== DUF1654 domain-containing protein (PA14_33870) in Pseudomonas aeruginosa ==

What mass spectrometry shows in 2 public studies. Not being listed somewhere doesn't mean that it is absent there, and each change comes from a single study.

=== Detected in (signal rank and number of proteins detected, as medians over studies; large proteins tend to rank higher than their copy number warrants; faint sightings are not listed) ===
- cultured cells | #1900 of 2700 (1 study)

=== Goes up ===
- transition to carbon starvation (immediately after switch) vs 48 h nitrogen starvation [Pseudomonas aeruginosa UCBPP-PA14 cells in MOPS minimal medium]: quantified only in Transition (n=4)
- nutrient-replete growth vs 48 h nitrogen starvation [Pseudomonas aeruginosa UCBPP-PA14 cells in MOPS minimal medium]: quantified only in Nutrient replete (n=4)